imm2 – Pyocin-S2 immunity protein, Pseudomonas aeruginosa

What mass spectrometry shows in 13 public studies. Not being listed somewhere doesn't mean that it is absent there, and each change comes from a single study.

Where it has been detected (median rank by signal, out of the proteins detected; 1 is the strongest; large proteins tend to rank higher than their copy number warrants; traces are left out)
intracellular in epithelial cells (Pseudomonas aeruginosa with Homo sapiens) | #970 of 4200 (1 study)
cultured cells | #860 of 2600 (9 studies, middle half 750 to 980)
cultured cells (Pseudomonas aeruginosa with Pseudomonas phage phiKZ) | #1100 of 3000 (2 studies, 850 to 1300)

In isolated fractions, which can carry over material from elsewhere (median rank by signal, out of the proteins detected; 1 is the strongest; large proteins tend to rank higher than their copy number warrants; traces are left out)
cultured cells, soluble fraction | #300 of 2200 (1 study)
cultured cells, membranes | #540 of 3600 (1 study)

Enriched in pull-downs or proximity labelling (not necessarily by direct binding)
probe-labelled, biotin-enriched proteins from Pseudomonas aeruginosa PAO1 cells | heme probe IW02 vs DMSO | 3.6-fold (n=4)
streptavidin enrichments of D3 probe-labelled proteins from Pseudomonas aeruginosa PAO1 cells | 20 µM D3 probe enrichment vs DMSO | 2.8-fold (n=4)
streptavidin enrichments of D3 probe-labelled proteins from Pseudomonas aeruginosa PAO1 cells | 50 µM D3 probe enrichment vs DMSO | 3.2-fold (n=4)
streptavidin enrichments of D3 probe-labelled proteins from Pseudomonas aeruginosa PAO1 cells | 100 µM D3 probe enrichment vs DMSO | 2.6-fold (n=4)